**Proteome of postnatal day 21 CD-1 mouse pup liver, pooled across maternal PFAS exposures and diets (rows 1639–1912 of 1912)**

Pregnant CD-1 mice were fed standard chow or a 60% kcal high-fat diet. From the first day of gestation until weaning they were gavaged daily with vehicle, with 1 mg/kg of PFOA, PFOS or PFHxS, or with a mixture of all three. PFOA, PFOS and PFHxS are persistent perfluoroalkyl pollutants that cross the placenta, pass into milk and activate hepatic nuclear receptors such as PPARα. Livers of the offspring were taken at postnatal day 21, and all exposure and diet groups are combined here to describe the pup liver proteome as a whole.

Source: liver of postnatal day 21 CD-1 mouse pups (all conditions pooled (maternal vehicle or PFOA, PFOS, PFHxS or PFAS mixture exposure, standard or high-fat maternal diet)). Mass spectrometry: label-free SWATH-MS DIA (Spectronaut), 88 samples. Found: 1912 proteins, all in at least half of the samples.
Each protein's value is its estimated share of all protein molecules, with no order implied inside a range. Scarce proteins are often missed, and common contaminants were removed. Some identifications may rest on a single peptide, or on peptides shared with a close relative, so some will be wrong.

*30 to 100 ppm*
Abca6 (ATP-binding cassette sub-family A member 6) [Q8K441]; Abcb4 (Phosphatidylcholine translocator ABCB4) [P21440]; Abcc2 (ATP-binding cassette sub-family C member 2) [Q8VI47]; Acot8 (Acyl-coenzyme A thioesterase 8) [P58137]; Acp5 (Tartrate-resistant acid phosphatase type 5) [Q05117]; Adss1 (Adenylosuccinate synthetase isozyme 1) [P28650]; Akr1c20 (Akr1c20 protein) [Q8VC77]; Anp32b (Acidic leucine-rich nuclear phosphoprotein 32 family member B) [Q9EST5]; Anxa1 (Annexin A1) [P10107]; Anxa11 (Annexin A11) [P97384]; Arl6ip1 (ADP-ribosylation factor-like protein 6-interacting protein 1) [Q9JKW0]; Arpc1a (Actin-related protein 2/3 complex subunit 1A) [Q9R0Q6]; Aspa (Aspartoacylase) [Q8R3P0]; Atg3 (Ubiquitin-like-conjugating enzyme ATG3) [Q9CPX6]; Atl3 (Atlastin-3) [Q91YH5]; Atp6v1c1 (V-type proton ATPase subunit C 1) [Q9Z1G3]; Bag3 (BAG family molecular chaperone regulator 3) [Q9JLV1]; Baiap2 (BAR/IMD domain-containing adapter protein 2) [Q8BKX1].
Bcl2l13 (Bcl-2-like protein 13) [P59017]; Blmh (Bleomycin hydrolase) [Q8R016]; Ca1 (Carbonic anhydrase 1) [P13634]; Capza1 (F-actin-capping protein subunit alpha-1) [P47753]; Casp3 (Caspase-3) [P70677]; Cast (Calpastatin) [P51125]; Cdh2 (Cadherin-2) [P15116]; Cenpv (Centromere protein V) [Q9CXS4]; Cfb (Complement factor B) [P04186]; Cfh (Complement factor H) [P06909]; Chp1 (Calcineurin B homologous protein 1) [P61022]; Clic1 (Chloride intracellular channel protein 1) [Q9Z1Q5]; Cobll1 (Cordon-bleu protein-like 1) [Q3UMF0]; Cops3 (COP9 signalosome complex subunit 3) [O88543]; Cops4 (COP9 signalosome complex subunit 4) [O88544]; Cops6 (COP9 signalosome complex subunit 6) [O88545]; Coq5 (2-methoxy-6-polyprenyl-1,4-benzoquinol methylase, mitochondrial) [Q9CXI0]; Cpsf6 (Cleavage and polyadenylation specificity factor subunit 6) [Q6NVF9].
Csnk2a1 (Casein kinase II subunit alpha) [Q60737]; Ctsa (Lysosomal protective protein) [P16675]; Ctsl (Procathepsin L) [P06797]; Cyp2a4 (Cytochrome P450 2A4) [P15392]; Cyp2b19 (Cytochrome P450 2B19) [O55071]; Cyp2c39 (Cytochrome P450 2C39) [P56656]; Cyp2c67 (Cytochrome P450, family 2, subfamily c, polypeptide 67) [Q569X9]; Cyp3a16 (Cytochrome P450 3A16) [Q64481]; Cyp4v2 (Cytochrome P450 4V2) [Q9DBW0]; Cyp51a1 (Lanosterol 14-alpha demethylase) [Q8K0C4]; Dazap1 (DAZ-associated protein 1) [Q9JII5]; Dbi (Acyl-CoA-binding protein) [P31786]; Dcps (m7GpppX diphosphatase) [Q9DAR7]; Dek (Protein DEK) [Q7TNV0]; Dglucy (D-glutamate cyclase, mitochondrial) [Q8BH86]; Dhcr7 (7-dehydrocholesterol reductase) [O88455]; Dhrs7 (Dehydrogenase/reductase SDR family member 7) [Q9CXR1]; Dhrs7b (Dehydrogenase/reductase SDR family member 7B) [Q99J47].
Dpp7 (Dipeptidyl peptidase 2) [Q9ET22]; Drg1 (Developmentally-regulated GTP-binding protein 1) [P32233]; Dynll1 (Dynein light chain 1, cytoplasmic) [P63168]; Edf1 (Endothelial differentiation-related factor 1) [Q9JMG1]; Eefsec (Selenocysteine-specific elongation factor) [Q9JHW4]; Eftud2 (116 kDa U5 small nuclear ribonucleoprotein component) [O08810]; Eif1a (Eukaryotic translation initiation factor 1A) [Q60872]; Eif5b (Eukaryotic translation initiation factor 5B) [Q05D44]; Emc2 (ER membrane protein complex subunit 2) [Q9CRD2]; Emc3 (ER membrane protein complex subunit 3) [Q99KI3]; Epb41 (Protein 4.1) [P48193]; Etnppl (Ethanolamine-phosphate phospho-lyase) [Q8BWU8]; Fam234a (Protein FAM234A) [Q8C0Z1]; Fbxo22 (F-box only protein 22) [Q78JE5]; Fkbp5 (Peptidyl-prolyl cis-trans isomerase FKBP5) [Q64378]; Flnc (Filamin-C) [Q8VHX6]; Fmo4 (Dimethylaniline monooxygenase [N-oxide-forming] 4) [Q8VHG0]; Gatm (Glycine amidinotransferase, mitochondrial) [Q9D964].
Gda (Guanine deaminase) [Q9R111]; Gdi1 (Rab GDP dissociation inhibitor alpha) [P50396]; Gfer (FAD-linked sulfhydryl oxidase ALR) [P56213]; Gmppb (Mannose-1-phosphate guanylyltransferase catalytic subunit beta) [Q8BTZ7]; Gnpda1 (Glucosamine-6-phosphate deaminase 1) [O88958]; Gpam (Glycerol-3-phosphate acyltransferase 1, mitochondrial) [Q61586]; Gpt2 (Alanine aminotransferase 2) [Q8BGT5]; Gsdmd (Gasdermin-D) [Q9D8T2]; Gstm5 (Glutathione S-transferase Mu 5) [P48774]; Hdhd5 (Haloacid dehalogenase-like hydrolase domain-containing 5) [Q91WM2]; Hnrnpdl (Heterogeneous nuclear ribonucleoprotein D-like) [Q9Z130]; Iba57 (Iron-sulfur cluster assembly factor IBA57, mitochondrial) [Q8CAK1]; Ilf2 (Interleukin enhancer-binding factor 2) [Q9CXY6]; Inpp1 (Inositol polyphosphate 1-phosphatase) [P49442]; Ipo9 (Importin-9) [Q91YE6]; Itih1 (Inter-alpha-trypsin inhibitor heavy chain H1) [Q61702]; Itih4 (Inter alpha-trypsin inhibitor, heavy chain 4) [A6X935]; Jup (Junction plakoglobin) [Q02257].
Kctd12 (BTB/POZ domain-containing protein KCTD12) [Q6WVG3]; Kif13b (Kinesin family member 13B) [A0A286YCV9]; Krt20 (Keratin, type I cytoskeletal 20) [Q9D312]; L2hgdh (L-2-hydroxyglutarate dehydrogenase, mitochondrial) [Q91YP0]; L3hypdh (Trans-L-3-hydroxyproline dehydratase) [Q9CXA2]; Lgals1 (Galectin-1) [P16045]; Lgals3bp (Galectin-3-binding protein) [Q07797]; Lgmn (Legumain) [O89017]; Luc7l2 (Putative RNA-binding protein Luc7-like 2) [Q7TNC4]; Man1a1 (Mannosyl-oligosaccharide 1,2-alpha-mannosidase IA) [P45700]; Man2b2 (Epididymis-specific alpha-mannosidase) [O54782]; Mapre1 (Microtubule-associated protein RP/EB family member 1) [Q61166]; Marcks (Myristoylated alanine-rich C-kinase substrate) [P26645]; Mia2 (Melanoma inhibitory activity protein 2) [Q91ZV0]; Mmaa (Methylmalonic aciduria type A homolog, mitochondrial) [Q8C7H1]; Mrc1 (Macrophage mannose receptor 1) [Q61830]; Mrpl22 (Large ribosomal subunit protein uL22m) [Q8BU88]; Mrpl41 (Large ribosomal subunit protein mL41) [Q9CQN7].
Mrpl48 (Large ribosomal subunit protein mL48) [Q8JZS9]; Mrpl49 (Large ribosomal subunit protein mL49) [Q9CQ40]; Mrrf (Ribosome-recycling factor, mitochondrial) [Q9D6S7]; Mtco1 (Cytochrome c oxidase subunit 1) [P00397]; Mtres1 (Mitochondrial transcription rescue factor 1) [Q9CQF4]; Mup3 (Major urinary protein 3) [P04939]; Myh1 (Myosin-1) [Q5SX40]; Myh11 (Myosin-11) [O08638]; Myh4 (Myosin-4) [Q5SX39]; Myom2 (Myomesin 2) [Q14BI5]; Nags (N-acetylglutamate synthase, mitochondrial) [Q8R4H7]; Nap1l1 (Nucleosome assembly protein 1-like 1) [P28656]; Nceh1 (Neutral cholesterol ester hydrolase 1) [Q8BLF1]; Ndufaf1 (Complex I intermediate-associated protein 30, mitochondrial) [Q9CWX2]; Nedd4 (E3 ubiquitin-protein ligase NEDD4) [P46935]; Nmi (N-myc-interactor) [O35309]; Nop58 (Nucleolar protein 58) [Q6DFW4]; Nsf (Vesicle-fusing ATPase) [P46460].
Nudt16 (U8 snoRNA-decapping enzyme) [Q6P3D0]; Nup62 (Nuclear pore glycoprotein p62) [Q63850]; Oxsm (3-oxoacyl-[acyl-carrier-protein] synthase, mitochondrial) [Q9D404]; Oxsr1 (Serine/threonine-protein kinase OSR1) [Q6P9R2]; Pabpc4 (Polyadenylate-binding protein) [Q6PHQ9]; Pafah1b1 (Platelet-activating factor acetylhydrolase IB subunit beta) [P63005]; Parp9 (Protein mono-ADP-ribosyltransferase PARP9) [Q8CAS9]; Pcna (Proliferating cell nuclear antigen) [P17918]; Pdk2 ([Pyruvate dehydrogenase (acetyl-transferring)] kinase isozyme 2, mitochondrial) [Q9JK42]; Pex16 (Peroxisomal membrane protein PEX16) [Q91XC9]; Pfkm (ATP-dependent 6-phosphofructokinase, muscle type) [P47857]; Pitrm1 (Presequence protease, mitochondrial) [Q8K411]; Plaa (Phospholipase A-2-activating protein) [P27612]; Plbd1 (Phospholipase B-like 1) [Q8VCI0]; Plin3 (Perilipin-3) [Q9DBG5]; Pls1 (Plastin-1) [Q3V0K9]; Ppp5c (Serine/threonine-protein phosphatase 5) [Q60676]; Prmt1 (Protein arginine N-methyltransferase 1) [Q9JIF0].
Prpf8 (Pre-mRNA-processing-splicing factor 8) [Q99PV0]; Prxl2b (Prostamide/prostaglandin F synthase) [Q9DB60]; Ptges2 (Prostaglandin E synthase 2) [Q8BWM0]; Pym1 (Partner of Y14 and mago) [Q8CHP5]; Q9CYS6 (Uncharacterized protein C2orf72 homolog); QNG1 (Queuosine 5'-phosphate N-glycosylase/hydrolase) [G3X8U3]; Rab21 (Ras-related protein Rab-21) [P35282]; Rab32 (Ras-related protein Rab-32) [Q9CZE3]; Rangap1 (Ran GTPase-activating protein 1) [P46061]; Rnf114 (E3 ubiquitin-protein ligase RNF114) [Q9ET26]; Rpa1 (Replication protein A 70 kDa DNA-binding subunit) [Q8VEE4]; Rpa2 (Replication protein A 32 kDa subunit) [Q62193]; Rpa3 (Replication protein A 14 kDa subunit) [Q9CQ71]; Rpe (Ribulose-phosphate 3-epimerase) [Q8VEE0]; S100a13 (Protein S100-A13) [P97352]; Sdf2l1 (Stromal cell-derived factor 2-like protein 1) [Q9ESP1]; Sec61a2 (Protein transport protein Sec61 subunit alpha isoform 2) [Q9JLR1]; Selenoo (Protein adenylyltransferase SelO, mitochondrial) [Q9DBC0].
Sepsecs (O-phosphoseryl-tRNA(Sec) selenium transferase) [Q6P6M7]; Serpinb6 (Serpin B6) [Q60854]; Sirt3 (NAD-dependent protein deacetylase sirtuin-3) [Q8R104]; Skic8 (Superkiller complex protein 8) [Q9ERF3]; Slc16a2 (Monocarboxylate transporter 8) [O70324]; Slco2b1 (Solute carrier organic anion transporter family member 2B1) [Q8BXB6]; Snrpb/Snrpn (Small nuclear ribonucleoprotein-associated protein B) [P27048]; Srpra (Signal recognition particle receptor subunit alpha) [Q9DBG7]; Srrt (Serrate RNA effector molecule homolog) [Q99MR6]; Stau1 (Double-stranded RNA-binding protein Staufen homolog 1) [Q9Z108]; Surf1 (Surfeit locus protein 1) [P09925]; Tbcel (Tubulin-specific chaperone cofactor E-like protein) [Q8C5W3]; Tbl2 (Transducin beta-like protein 2) [Q9R099]; Timm10 (Mitochondrial import inner membrane translocase subunit Tim10) [P62073]; Tjp1 (Tight junction protein 1) [P39447]; Tmem135 (Transmembrane protein 135) [Q9CYV5]; Top1 (DNA topoisomerase 1) [Q04750]; Tor1aip2 (Torsin-1A-interacting protein 2) [Q8BYU6].
Trmt112 (Multifunctional methyltransferase subunit TRM112-like protein) [Q9DCG9]; Tsn (Translin) [Q62348]; Ubap2l (Ubiquitin-associated protein 2-like) [Q80X50]; Ubqln1 (Ubiquilin-1) [Q8R317]; Uchl5 (Ubiquitin carboxyl-terminal hydrolase isozyme L5) [Q9WUP7]; Ugt1a5 (UDP-glucuronosyltransferase) [B2RT14]; Vbp1 (Prefoldin subunit 3) [P61759]; Vnn1 (Pantetheinase) [Q9Z0K8]; Vps26a (Vacuolar protein sorting-associated protein 26A) [P40336]; Xdh (Xanthine dehydrogenase/oxidase) [Q00519]; Zc3h15 (Zinc finger CCCH domain-containing protein 15) [Q3TIV5].

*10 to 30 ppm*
Abhd3 (Phospholipase ABHD3) [Q91ZH7]; Abhd6 (Monoacylglycerol lipase ABHD6) [Q8R2Y0]; Aldoc (Fructose-bisphosphate aldolase C) [P05063]; Amy2a5 (Pancreatic alpha-amylase 2a5) [P00688]; Aox1 (Aldehyde oxidase 1) [O54754]; Apip (Methylthioribulose-1-phosphate dehydratase) [Q9WVQ5]; Bche (Cholinesterase) [Q03311]; Bola1 (BolA-like protein 1) [Q9D8S9]; Btd (Biotinidase) [Q8CIF4]; Casp8 (Caspase-8) [O89110]; Cavin1 (Caveolae-associated protein 1) [O54724]; Cd47 (Leukocyte surface antigen CD47) [Q61735]; Cda (Cytidine deaminase) [P56389]; Cdo1 (Cysteine dioxygenase type 1) [P60334]; Clec4f (C-type lectin domain family 4 member F) [P70194]; Clptm1 (Putative lipid scramblase CLPTM1) [Q8VBZ3]; Colgalt1 (Procollagen galactosyltransferase 1) [Q8K297]; Cpped1 (Serine/threonine-protein phosphatase CPPED1) [Q8BFS6]; Cryl1 (Lambda-crystallin homolog) [Q99KP3]; Dbnl (Drebrin-like protein) [Q62418]; Diaph1 (Protein diaphanous homolog 1) [O08808]; Dnajb4 (DnaJ homolog subfamily B member 4) [Q9D832]; Dpy30 (Protein dpy-30 homolog) [Q99LT0]; Dynlrb1 (Dynein light chain roadblock-type 1) [P62627].
Elovl5 (Very long chain fatty acid elongase 5) [Q8BHI7]; Eps15l1 (Epidermal growth factor receptor substrate 15-like 1) [Q60902]; Erh (Enhancer of rudimentary homolog) [P84089]; Fam162a (Protein FAM162A) [Q9D6U8]; Gng12 (Guanine nucleotide-binding protein G(I)/G(S)/G(O) subunit gamma-12) [Q9DAS9]; Gstm6 (Glutathione S-transferase Mu 6) [O35660]; H2-K1 (H-2 class I histocompatibility antigen, K-D alpha chain) [P01902]; Igbp1 (Immunoglobulin-binding protein 1) [Q61249]; Iqgap1 (Ras GTPase-activating-like protein IQGAP1) [Q9JKF1]; Klhl41 (Kelch-like protein 41) [A2AUC9]; Lamb1 (Laminin subunit beta-1) [P02469]; Lamc1 (Laminin subunit gamma-1) [P02468]; Lsr (Lipolysis-stimulated lipoprotein receptor) [Q99KG5]; Mboat7 (Membrane-bound acylglycerophosphatidylinositol O-acyltransferase MBOAT7) [Q8CHK3]; Metap2 (Methionine aminopeptidase 2) [O08663]; Mia3 (Transport and Golgi organization protein 1 homolog) [Q8BI84]; Nmt1 (Glycylpeptide N-tetradecanoyltransferase 1) [O70310]; Nt5e (5'-nucleotidase) [Q61503]; Odr4 (Protein odr-4 homolog) [Q4PJX1]; Parp3 (Protein mono-ADP-ribosyltransferase PARP3) [Q3ULW8]; Parva (Alpha-parvin) [Q9EPC1]; Pdcd5 (Programmed cell death protein 5) [P56812]; Pex5 (Peroxisomal targeting signal 1 receptor) [O09012]; Pfdn4 (Prefoldin subunit 4) [Q3UWL8].
Pla2g12b (Group XIIB secretory phospholipase A2-like protein) [Q99P27]; Prelp (Prolargin) [Q9JK53]; Prkab1 (5'-AMP-activated protein kinase subunit beta-1) [Q9R078]; Prkar1a (cAMP-dependent protein kinase type I-alpha regulatory subunit) [Q9DBC7]; Pxn (Paxillin) [Q8VI36]; Rbm39 (RNA-binding protein 39) [Q8VH51]; Rcn2 (Reticulocalbin-2) [Q8BP92]; Rmdn2 (Regulator of microtubule dynamics protein 2) [Q8BSE0]; Rnaset2a/Rnaset2b (Ribonuclease T2-A) [C0HKG5]; Rnpep (Aminopeptidase B) [Q8VCT3]; Rtn4ip1 (NAD(P)H oxidoreductase RTN4IP1, mitochondrial) [Q924D0]; Samhd1 (Deoxynucleoside triphosphate triphosphohydrolase SAMHD1) [Q60710]; Scamp3 (Secretory carrier-associated membrane protein 3) [O35609]; Sel1l (Protein sel-1 homolog 1) [Q9Z2G6]; Serpinb1a (Leukocyte elastase inhibitor A) [Q9D154]; Snrnp200 (U5 small nuclear ribonucleoprotein 200 kDa helicase) [Q6P4T2]; Sptb (Spectrin beta chain, erythrocytic) [P15508]; Srrm1 (Serine/arginine repetitive matrix protein 1) [Q52KI8]; Stat3 (Signal transducer and activator of transcription 3) [P42227]; Sult1b1 (Sulfotransferase 1B1) [Q9QWG7]; Sult2a5 (Sulfotransferase) [K7N6K9]; Syap1 (Synapse-associated protein 1) [Q9D5V6]; Tjp2 (Tight junction protein 2) [Q9Z0U1]; Tmem14c (Transmembrane protein 14C) [Q9CQN6].
Tmem30a (Cell cycle control protein 50A) [Q8VEK0]; Tra2b (Transformer-2 protein homolog beta) [P62996]; Tspo (Translocator protein) [P50637]; Tymp (Thymidine phosphorylase) [Q99N42]; Uba5 (Ubiquitin-like modifier-activating enzyme 5) [Q8VE47]; Xpo1 (Exportin-1) [Q6P5F9].

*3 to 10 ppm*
Cd302 (CD302 antigen) [Q9DCG2]; Ctsc (Dipeptidyl peptidase 1) [P97821]; Nt5c2 (Cytosolic purine 5'-nucleotidase) [Q3V1L4]; Orm2 (Alpha-1-acid glycoprotein 2) [P07361]; Pla2g6 (85/88 kDa calcium-independent phospholipase A2) [P97819].